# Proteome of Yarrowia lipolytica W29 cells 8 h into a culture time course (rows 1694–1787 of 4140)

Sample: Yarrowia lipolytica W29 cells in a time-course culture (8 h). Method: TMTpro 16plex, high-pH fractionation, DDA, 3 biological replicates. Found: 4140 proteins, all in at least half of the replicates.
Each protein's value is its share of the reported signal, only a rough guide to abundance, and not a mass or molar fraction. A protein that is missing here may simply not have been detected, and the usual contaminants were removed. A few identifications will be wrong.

{"gene_or_accession": "YALI_ATCC20460_E003680.1", "protein_name": "Note:Similar to UBP3 Ubiquitin carboxyl-terminal hydrolase 3 (Saccharomyces cerevisiae (strain ATCC 204508 / S288c))", "share (%)": 0.012}
{"gene_or_accession": "YALI_ATCC20460_F012290.1", "protein_name": "Note:Similar to fc-sdr Short-chain dehydrogenase/reductase (Phomopsis amygdali)", "share (%)": 0.012}
{"gene_or_accession": "YALI_ATCC20460_E006010.1", "protein_name": "Note:Similar to EMC1 ER membrane protein complex subunit 1 (Saccharomyces cerevisiae (strain ATCC 204508 / S288c))", "share (%)": 0.012}
{"gene_or_accession": "YALI_ATCC20460_D000330.1", "protein_name": "Note:Similar to aatA Aspartate/prephenate aminotransferase (Nitrosomonas europaea (strain ATCC 19718 / CIP 103999 / KCTC 2705 / NBRC 14298))", "share (%)": 0.012}
{"gene_or_accession": "YALI_ATCC20460_F007830.1", "protein_name": "Note:Similar to SPAC23C11.06c Uncharacterized protein C23C11.06c (Schizosaccharomyces pombe (strain 972 / ATCC 24843))", "share (%)": 0.012}
{"gene_or_accession": "LOS1", "protein_name": "Note:Similar to LOS1 Exportin-T (Yarrowia lipolytica (strain CLIB 122 / E 150))", "share (%)": 0.012}
{"gene_or_accession": "YALI_ATCC20460_D004800.1", "protein_name": "Note:Similar to GRP2 Putative NADPH-dependent methylglyoxal reductase GRP2 (Candida albicans (strain SC5314 / ATCC MYA-2876))", "share (%)": 0.012}
{"gene_or_accession": "YALI_ATCC20460_B008820.1", "protein_name": "Note:Protein of unknown function", "share (%)": 0.012}
{"gene_or_accession": "YALI_ATCC20460_A000480.1", "protein_name": "Note:Similar to mcm5 DNA replication licensing factor mcm5 (Schizosaccharomyces pombe (strain 972 / ATCC 24843))", "share (%)": 0.012}
{"gene_or_accession": "YALI_ATCC20460_F009890.1", "protein_name": "Note:Protein of unknown function", "share (%)": 0.012}
{"gene_or_accession": "YALI_ATCC20460_F008050.1", "protein_name": "Note:Similar to SPBC1347.09 Uncharacterized methyltransferase C1347.09 (Schizosaccharomyces pombe (strain 972 / ATCC 24843))", "share (%)": 0.012}
{"gene_or_accession": "YALI_ATCC20460_A006900.1", "protein_name": "Note:Protein of unknown function", "share (%)": 0.012}
{"gene_or_accession": "YALI_ATCC20460_E008250.1", "protein_name": "Note:Similar to R166.3 Uncharacterized protein R166.3 (Caenorhabditis elegans)", "share (%)": 0.012}
{"gene_or_accession": "YALI_ATCC20460_C006880.1", "protein_name": "Note:Similar to MRPL16 Large ribosomal subunit protein uL16m (Saccharomyces cerevisiae (strain ATCC 204508 / S288c))", "share (%)": 0.012}
{"gene_or_accession": "YALI_ATCC20460_B000400.1", "protein_name": "Note:Similar to SPCC1450.12 PX domain-containing protein C1450.12 (Schizosaccharomyces pombe (strain 972 / ATCC 24843))", "share (%)": 0.012}
{"gene_or_accession": "HOG1", "protein_name": "Note:Similar to HOG1 Mitogen-activated protein kinase HOG1 (Yarrowia lipolytica (strain CLIB 122 / E 150))", "share (%)": 0.012}
{"gene_or_accession": "YALI_ATCC20460_F009870.1", "protein_name": "Note:Protein of unknown function", "share (%)": 0.012}
{"gene_or_accession": "YALI_ATCC20460_B001820.1", "protein_name": "Note:Protein of unknown function", "share (%)": 0.012}
{"gene_or_accession": "YALI_ATCC20460_A000250.1", "protein_name": "Note:Protein of unknown function", "share (%)": 0.012}
{"gene_or_accession": "YALI_ATCC20460_A004080.1", "protein_name": "Note:Similar to CUB1 Cu(2+) suppressing and bleomycin sensitive protein 1 (Saccharomyces cerevisiae (strain ATCC 204508 / S288c))", "share (%)": 0.012}
{"gene_or_accession": "YALI_ATCC20460_D011350.1", "protein_name": "Note:Similar to fahA Fumarylacetoacetase fahA (Aspergillus fumigatus (strain ATCC MYA-4609 / CBS 101355 / FGSC A1100 / Af293))", "share (%)": 0.012}
{"gene_or_accession": "YALI_ATCC20460_C008400.1", "protein_name": "Note:Similar to YHR112C Uncharacterized trans-sulfuration enzyme YHR112C (Saccharomyces cerevisiae (strain ATCC 204508 / S288c))", "share (%)": 0.012}
{"gene_or_accession": "YALI_ATCC20460_C000910.1", "protein_name": "Note:Similar to SPBC31F10.16 Uncharacterized protein C31F10.16 (Schizosaccharomyces pombe (strain 972 / ATCC 24843))", "share (%)": 0.012}
{"gene_or_accession": "COQ5", "protein_name": "Note:Similar to COQ5 2-methoxy-6-polyprenyl-1,4-benzoquinol methylase, mitochondrial (Saccharomyces cerevisiae (strain ATCC 204508 / S288c))", "share (%)": 0.012}
{"gene_or_accession": "YALI_ATCC20460_B007700.1", "protein_name": "Note:Protein of unknown function", "share (%)": 0.012}
{"gene_or_accession": "YALI_ATCC20460_D001400.1", "protein_name": "Note:Similar to UBP2 Ubiquitin carboxyl-terminal hydrolase 2 (Kluyveromyces lactis (strain ATCC 8585 / CBS 2359 / DSM 70799 / NBRC 1267 / NRRL Y-1140 / WM37))", "share (%)": 0.012}
{"gene_or_accession": "YALI_ATCC20460_B000070.1", "protein_name": "Note:Similar to NPT1 Nicotinate phosphoribosyltransferase (Saccharomyces cerevisiae (strain ATCC 204508 / S288c))", "share (%)": 0.012}
{"gene_or_accession": "YALI_ATCC20460_E002310.1", "protein_name": "Note:Protein of unknown function", "share (%)": 0.012}
{"gene_or_accession": "YALI_ATCC20460_E008210.1", "protein_name": "Note:Similar to YGR210C Uncharacterized GTP-binding protein YGR210C (Saccharomyces cerevisiae (strain ATCC 204508 / S288c))", "share (%)": 0.012}
{"gene_or_accession": "YALI_ATCC20460_D007330.1", "protein_name": "Note:Similar to NHP10 Non-histone protein 10 (Saccharomyces cerevisiae (strain ATCC 204508 / S288c))", "share (%)": 0.012}
{"gene_or_accession": "YALI_ATCC20460_D005830.1", "protein_name": "Note:Similar to PDX3 Pyridoxamine 5'-phosphate oxidase (Saccharomyces cerevisiae (strain ATCC 204508 / S288c))", "share (%)": 0.012}
{"gene_or_accession": "YALI_ATCC20460_D006410.1", "protein_name": "Note:Similar to SPBC215.06c UPF0743 protein C215.06c (Schizosaccharomyces pombe (strain 972 / ATCC 24843))", "share (%)": 0.012}
{"gene_or_accession": "YALI_ATCC20460_E013250.1", "protein_name": "Note:Similar to SCP1 Transgelin (Saccharomyces cerevisiae (strain ATCC 204508 / S288c))", "share (%)": 0.012}
{"gene_or_accession": "YALI_ATCC20460_E002930.1", "protein_name": "Note:Protein of unknown function", "share (%)": 0.012}
{"gene_or_accession": "HIS6", "protein_name": "", "share (%)": 0.012}
{"gene_or_accession": "YALI_ATCC20460_C006440.1", "protein_name": "Note:Similar to PET191 Mitochondrial protein PET191 (Saccharomyces cerevisiae (strain ATCC 204508 / S288c))", "share (%)": 0.012}
{"gene_or_accession": "YALI_ATCC20460_F007630.1", "protein_name": "Note:Protein of unknown function", "share (%)": 0.012}
{"gene_or_accession": "YALI_ATCC20460_D006890.1", "protein_name": "Note:Protein of unknown function", "share (%)": 0.012}
{"gene_or_accession": "YALI_ATCC20460_B003270.1", "protein_name": "Note:Similar to RRP45 Exosome complex component RRP45 (Saccharomyces cerevisiae (strain ATCC 204508 / S288c))", "share (%)": 0.012}
{"gene_or_accession": "YALI_ATCC20460_F003540.1", "protein_name": "Note:Similar to NMD3 60S ribosomal export protein NMD3 (Saccharomyces cerevisiae (strain ATCC 204508 / S288c))", "share (%)": 0.012}
{"gene_or_accession": "YALI_ATCC20460_D005780.1", "protein_name": "Note:Similar to PUP1 Proteasome subunit beta type-2 (Saccharomyces cerevisiae (strain ATCC 204508 / S288c))", "share (%)": 0.012}
{"gene_or_accession": "YALI_ATCC20460_D008470.1", "protein_name": "Note:Similar to MP65 Cell surface mannoprotein MP65 (Candida albicans (strain SC5314 / ATCC MYA-2876))", "share (%)": 0.012}
{"gene_or_accession": "YALI_ATCC20460_B003350.1", "protein_name": "Note:Similar to TSR1 Ribosome biogenesis protein TSR1 (Saccharomyces cerevisiae (strain ATCC 204508 / S288c))", "share (%)": 0.012}
{"gene_or_accession": "NOP16", "protein_name": "Note:Similar to NOP16 Nucleolar protein 16 (Yarrowia lipolytica (strain CLIB 122 / E 150))", "share (%)": 0.012}
{"gene_or_accession": "YALI_ATCC20460_C005160.1", "protein_name": "Note:Similar to RRP15 Ribosomal RNA-processing protein 15 (Saccharomyces cerevisiae (strain ATCC 204508 / S288c))", "share (%)": 0.012}
{"gene_or_accession": "YALI_ATCC20460_E013360.1", "protein_name": "Note:Similar to MSS51 Protein MSS51, mitochondrial (Saccharomyces cerevisiae (strain ATCC 204508 / S288c))", "share (%)": 0.012}
{"gene_or_accession": "YALI_ATCC20460_E011350.1", "protein_name": "Note:Similar to BUD6 Bud site selection protein 6 (Saccharomyces cerevisiae (strain ATCC 204508 / S288c))", "share (%)": 0.012}
{"gene_or_accession": "RRD1", "protein_name": "Note:Similar to RRD1 Serine/threonine-protein phosphatase 2A activator 1 (Yarrowia lipolytica (strain CLIB 122 / E 150))", "share (%)": 0.012}
{"gene_or_accession": "YALI_ATCC20460_E006040.1", "protein_name": "Note:Protein of unknown function", "share (%)": 0.012}
{"gene_or_accession": "YALI_ATCC20460_D009280.1", "protein_name": "Note:Similar to kin1 Protein kinase kin1 (Schizosaccharomyces pombe (strain 972 / ATCC 24843))", "share (%)": 0.012}
{"gene_or_accession": "NOP9", "protein_name": "Note:Similar to NOP9 Nucleolar protein 9 (Yarrowia lipolytica (strain CLIB 122 / E 150))", "share (%)": 0.012}
{"gene_or_accession": "YALI_ATCC20460_E014420.1", "protein_name": "Note:Similar to EMP24 Endosomal protein P24B (Saccharomyces cerevisiae (strain ATCC 204508 / S288c))", "share (%)": 0.012}
{"gene_or_accession": "YALI_ATCC20460_B005020.1", "protein_name": "Note:Similar to RPP1B Large ribosomal subunit protein P1B (Candida albicans)", "share (%)": 0.012}
{"gene_or_accession": "YALI_ATCC20460_F003030.1", "protein_name": "Note:Similar to SPBPB7E8.02 Uncharacterized protein PB7E8.02 (Schizosaccharomyces pombe (strain 972 / ATCC 24843))", "share (%)": 0.012}
{"gene_or_accession": "RIM101", "protein_name": "Note:Similar to RIM101 pH-response transcription factor pacC/RIM101 (Yarrowia lipolytica (strain CLIB 122 / E 150))", "share (%)": 0.012}
{"gene_or_accession": "YALI_ATCC20460_F013040.1", "protein_name": "Note:Similar to RPL33B Large ribosomal subunit protein eL33B (Saccharomyces cerevisiae (strain ATCC 204508 / S288c))", "share (%)": 0.012}
{"gene_or_accession": "NSA2", "protein_name": "Note:Similar to NSA2 Ribosome biogenesis protein NSA2 (Yarrowia lipolytica (strain CLIB 122 / E 150))", "share (%)": 0.012}
{"gene_or_accession": "YALI_ATCC20460_C000520.1", "protein_name": "Note:Similar to XBOS32 Probable E3 ubiquitin-protein ligase XBOS32 (Oryza sativa subsp. japonica)", "share (%)": 0.012}
{"gene_or_accession": "YALI_ATCC20460_F000740.1", "protein_name": "Note:Similar to VAC7 Vacuolar segregation protein 7 (Saccharomyces cerevisiae (strain ATCC 204508 / S288c))", "share (%)": 0.012}
{"gene_or_accession": "YALI_ATCC20460_E011730.1", "protein_name": "Note:Protein of unknown function", "share (%)": 0.012}
{"gene_or_accession": "YALI_ATCC20460_F009960.1", "protein_name": "Note:Similar to OYE3 NADPH dehydrogenase 3 (Saccharomyces cerevisiae (strain ATCC 204508 / S288c))", "share (%)": 0.012}
{"gene_or_accession": "YALI_ATCC20460_C007980.1", "protein_name": "Note:Similar to gyg-1 Glycogenin-1 (Caenorhabditis elegans)", "share (%)": 0.012}
{"gene_or_accession": "DDI1", "protein_name": "Note:Similar to DDI1 DNA damage-inducible protein 1 (Yarrowia lipolytica (strain CLIB 122 / E 150))", "share (%)": 0.012}
{"gene_or_accession": "YALI_ATCC20460_D002020.1", "protein_name": "Note:Similar to sip1 Pof6 interactor protein 1 (Schizosaccharomyces pombe (strain 972 / ATCC 24843))", "share (%)": 0.012}
{"gene_or_accession": "YALI_ATCC20460_E000090.1", "protein_name": "Note:Similar to YBR242W 5'-deoxynucleotidase YBR242W (Saccharomyces cerevisiae (strain ATCC 204508 / S288c))", "share (%)": 0.012}
{"gene_or_accession": "YALI_ATCC20460_D008110.1", "protein_name": "Note:Similar to TBCA Tubulin-specific chaperone A (Homo sapiens)", "share (%)": 0.012}
{"gene_or_accession": "YALI_ATCC20460_D011280.1", "protein_name": "Note:Similar to SIT4 Serine/threonine-protein phosphatase PP1-1 (Saccharomyces cerevisiae (strain ATCC 204508 / S288c))", "share (%)": 0.012}
{"gene_or_accession": "YALI_ATCC20460_D005930.1", "protein_name": "Note:Similar to SCH9 Serine/threonine-protein kinase SCH9 (Candida albicans (strain SC5314 / ATCC MYA-2876))", "share (%)": 0.012}
{"gene_or_accession": "YALI_ATCC20460_C007070.1", "protein_name": "Note:Similar to MSF1 Phenylalanine--tRNA ligase, mitochondrial (Saccharomyces cerevisiae (strain ATCC 204508 / S288c))", "share (%)": 0.012}
{"gene_or_accession": "YALI_ATCC20460_D001410.1", "protein_name": "Note:Similar to vps74 Vacuolar protein sorting-associated protein 74 (Schizosaccharomyces pombe (strain 972 / ATCC 24843))", "share (%)": 0.012}
{"gene_or_accession": "YALI_ATCC20460_E007520.1", "protein_name": "Note:Similar to HMT1 Protein arginine N-methyltransferase 1 (Saccharomyces cerevisiae (strain ATCC 204508 / S288c))", "share (%)": 0.012}
{"gene_or_accession": "YALI_ATCC20460_E000330.1", "protein_name": "Note:Similar to rmt3 Ribosomal protein arginine N-methyltransferase rmt3 (Schizosaccharomyces pombe (strain 972 / ATCC 24843))", "share (%)": 0.012}
{"gene_or_accession": "YALI_ATCC20460_E011280.1", "protein_name": "Note:Similar to COQ11 MIOREX complex component 2 (Saccharomyces cerevisiae (strain ATCC 204508 / S288c))", "share (%)": 0.012}
{"gene_or_accession": "YALI_ATCC20460_D009640.1", "protein_name": "Note:Similar to POM33 Pore membrane protein of 33 kDa (Saccharomyces cerevisiae (strain ATCC 204508 / S288c))", "share (%)": 0.012}
{"gene_or_accession": "YALI_ATCC20460_D004150.1", "protein_name": "Note:Similar to MRPL23 Large ribosomal subunit protein uL13m (Saccharomyces cerevisiae (strain ATCC 204508 / S288c))", "share (%)": 0.012}
{"gene_or_accession": "YALI_ATCC20460_A002410.1", "protein_name": "Note:Protein of unknown function", "share (%)": 0.012}
{"gene_or_accession": "YALI_ATCC20460_D002650.1", "protein_name": "Note:Similar to WBP1 Dolichyl-diphosphooligosaccharide--protein glycosyltransferase subunit WBP1 (Saccharomyces cerevisiae (strain ATCC 204508 / S288c))", "share (%)": 0.012}
{"gene_or_accession": "YALI_ATCC20460_B001080.1", "protein_name": "Note:Similar to NUP192 Nucleoporin NUP192 (Saccharomyces cerevisiae (strain ATCC 204508 / S288c))", "share (%)": 0.012}
{"gene_or_accession": "NOP14", "protein_name": "Note:Similar to NOP14 Probable nucleolar complex protein 14 (Yarrowia lipolytica (strain CLIB 122 / E 150))", "share (%)": 0.012}
{"gene_or_accession": "YALI_ATCC20460_A005430.1", "protein_name": "Note:Protein of unknown function", "share (%)": 0.012}
{"gene_or_accession": "YALI_ATCC20460_F004330.1", "protein_name": "Note:Similar to MRPL6 Large ribosomal subunit protein uL6m (Saccharomyces cerevisiae (strain ATCC 204508 / S288c))", "share (%)": 0.012}
{"gene_or_accession": "YALI_ATCC20460_F005390.1", "protein_name": "Note:Similar to tfg1 Transcription initiation factor IIF subunit alpha (Schizosaccharomyces pombe (strain 972 / ATCC 24843))", "share (%)": 0.012}
{"gene_or_accession": "YALI_ATCC20460_E011770.1", "protein_name": "Note:Similar to NDUFA13 NADH dehydrogenase [ubiquinone] 1 alpha subcomplex subunit 13 (Bos taurus)", "share (%)": 0.012}
{"gene_or_accession": "YALI_ATCC20460_D001940.1", "protein_name": "Note:Protein of unknown function", "share (%)": 0.012}
{"gene_or_accession": "YALI_ATCC20460_F007580.1", "protein_name": "Note:Similar to SYO1 Synchronized import protein 1 (Saccharomyces cerevisiae (strain ATCC 204508 / S288c))", "share (%)": 0.011}
{"gene_or_accession": "YALI_ATCC20460_D003810.1", "protein_name": "Note:Protein of unknown function", "share (%)": 0.011}
{"gene_or_accession": "YALI_ATCC20460_B001110.1", "protein_name": "Note:Similar to mpkA Mitogen-activated protein kinase mpkA (Aspergillus fumigatus (strain CBS 144.89 / FGSC A1163 / CEA10))", "share (%)": 0.011}
{"gene_or_accession": "YALI_ATCC20460_F003850.1", "protein_name": "Note:Similar to fzo1 Transmembrane GTPase fzo1 (Schizosaccharomyces pombe (strain 972 / ATCC 24843))", "share (%)": 0.011}
{"gene_or_accession": "YALI_ATCC20460_F008740.1", "protein_name": "Note:Similar to brr2 Pre-mRNA-splicing factor brr2 (Schizosaccharomyces pombe (strain 972 / ATCC 24843))", "share (%)": 0.011}
{"gene_or_accession": "YALI_ATCC20460_F005100.1", "protein_name": "Note:Protein of unknown function", "share (%)": 0.011}
{"gene_or_accession": "RRP3", "protein_name": "Note:Similar to RRP3 ATP-dependent rRNA helicase RRP3 (Yarrowia lipolytica (strain CLIB 122 / E 150))", "share (%)": 0.011}
{"gene_or_accession": "YALI_ATCC20460_F007350.1", "protein_name": "Note:Similar to TYR1 Prephenate dehydrogenase", "share (%)": 0.011}
{"gene_or_accession": "YALI_ATCC20460_D007070.1", "protein_name": "Note:Similar to SPCC757.05c Peptidase M20 domain-containing protein C757.05c (Schizosaccharomyces pombe (strain 972 / ATCC 24843))", "share (%)": 0.011}
{"gene_or_accession": "YALI_ATCC20460_B006700.1", "protein_name": "Note:Similar to uch2 Ubiquitin carboxyl-terminal hydrolase 2 (Schizosaccharomyces pombe (strain 972 / ATCC 24843))", "share (%)": 0.011}